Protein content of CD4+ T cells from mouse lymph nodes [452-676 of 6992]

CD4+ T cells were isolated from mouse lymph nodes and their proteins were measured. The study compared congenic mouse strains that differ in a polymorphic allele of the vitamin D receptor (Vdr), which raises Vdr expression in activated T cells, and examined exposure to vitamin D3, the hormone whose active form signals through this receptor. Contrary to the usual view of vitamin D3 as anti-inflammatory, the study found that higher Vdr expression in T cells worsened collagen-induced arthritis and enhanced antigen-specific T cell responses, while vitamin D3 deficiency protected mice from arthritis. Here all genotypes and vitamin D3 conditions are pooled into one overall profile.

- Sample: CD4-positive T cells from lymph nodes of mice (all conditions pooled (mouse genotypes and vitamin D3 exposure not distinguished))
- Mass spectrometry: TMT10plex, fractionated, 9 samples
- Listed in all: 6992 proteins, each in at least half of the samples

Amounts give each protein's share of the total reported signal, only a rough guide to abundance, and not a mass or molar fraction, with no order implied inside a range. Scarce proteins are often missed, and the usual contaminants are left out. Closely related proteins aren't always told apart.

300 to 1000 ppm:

- Abcf2
- Acadl
- Acadvl
- Aco1
- Acsl4
- Actn1
- Adh5
- Afg3l2
- Ahctf1
- Ahsa1
- Aimp1
- Akr1b1
- Aldh18a1
- Aldh9a1
- Anxa2
- Anxa5
- Arcn1
- Arhgap45
- Arhgef1
- Arpc5
- Asns
- Atad3a
- Atp5f1c
- Atp5po
- Atxn2l
- B2m
- Bcap31
- Bclaf1
- Bin2
- Blmh
- Bod1l
- Brd4
- Bzw2
- Caprin1
- Casp3
- Ccar2
- Cdk11b
- Cherp
- Chmp4b
- Clic1
- Clip1
- Cnn2
- Coro1c
- Cs
- Csk
- Cul1
- Cyfip2
- Dbnl
- Dctn1
- Ddx17
- Ddx18
- Ddx27
- Ddx42
- Dis3
- Dnajc13
- Dnajc2
- Dock10
- Eef1b
- Eif2a
- Eif3e
- Eif3g
- Eif3i
- Eif3l
- Eif4a3
- Eif4b
- Eif4g2
- Elmo1
- Elp1
- Eml4
- Epb41l2
- Erh
- Ero1a
- Esyt1
- Etf1
- Etfa
- Exosc10
- Fabp5
- Fbl
- Flii
- Fnbp1
- G6pdx
- Gbp5
- Gbp6
- Gbp7
- Gemin5
- Gfpt1
- Glg1
- Glod4
- Gstp1/Gstp2
- Gtpbp4
- Gzmb
- Hdgf
- Hnrnpul1
- Ide
- Idh3a
- Il16
- Inpp5d
- Itgal
- Ktn1
- Lap3
- Larp7
- Lbr
- Lcp2
- Lgals1
- Lrrc47
- Lsp1
- Myh10
- Myl12b
- Nampt
- Nap1l1
- Nars1
- Nckap1l
- Ndufs1
- Nherf1
- Nnt
- Nop14
- Nop2
- Nrdc
- Nsf
- Nudc
- Nup214
- Nup50
- Ogdh
- Oxct1
- Pabpc4
- Paics
- Park7
- Parp14
- Pbrm1
- Phb1
- Plaa
- Pnn
- Pola1
- Pold1
- Ppm1g
- Ppp1ca
- Ppp1r12a
- Ppp2r1a
- Prep
- Prpf19
- Prpf3
- Prpf40a
- Prps1
- Psma3
- Psma4
- Psma6
- Psma7
- Psmc5
- Psmd11
- Psmd6
- Ptges3
- Pygb
- Rab1a
- Raly
- Rangap1
- Rasal3
- Rbbp7
- Rbm14
- Rbm25
- Rbm28
- Rfc1
- Rhoa
- Rif1
- Rock1
- Rock2
- Rpl21
- Rpl23a
- Rpl27
- Rpl35a
- Rplp2
- Rps13
- Rps15a
- Rps19
- Rps5
- Rrm1
- Rrp12
- Rsl1d1
- Rtcb
- Safb
- Sart3
- Sdhb
- Sec31a
- Septin6
- Set
- Slc25a12
- Slc25a4
- Smarcc1
- Snrpa
- Snrpd2
- Snx2
- Sp110
- Srp68
- Srpra
- Srsf3
- St13
- Stag2
- Stat3
- Strap
- Sucla2
- Sugt1
- Supt5h
- Supt6h
- Tardbp
- Tcea1
- Thoc2
- Thumpd1
- Tnpo1
- Tpt1
- Tpx2
- Txnl1
- U2af2
- Uba2
- Uba6
- Ubr5
- Umps
- Uqcrc1
- Usp5
- Usp9x
- Vps35
- Wars1
- Wdhd1
- Ybx1
- Ywhah
- Zap70
- Znf638